== Oryza sativa VLN5 – Villin-5 ==

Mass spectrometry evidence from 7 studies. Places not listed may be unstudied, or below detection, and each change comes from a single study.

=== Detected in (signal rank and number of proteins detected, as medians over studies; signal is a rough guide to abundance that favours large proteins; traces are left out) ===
* seed: #710 of 6000 (1 study)
* leaf (Oryza sativa with Magnaporthe oryzae): #510 of 2300 (1 study)
* leaf: #890 of 6200 (5 studies, 420 to 2400)
* shoot (Oryza sativa with Rhizoctonia solani): #760 of 4300 (1 study)
* shoot: #800 of 4300 (1 study)
* seedling: #830 of 4200 (1 study)

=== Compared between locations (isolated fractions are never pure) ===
* seed vs leaf [Oryza sativa]: 2.5-fold higher (n=3)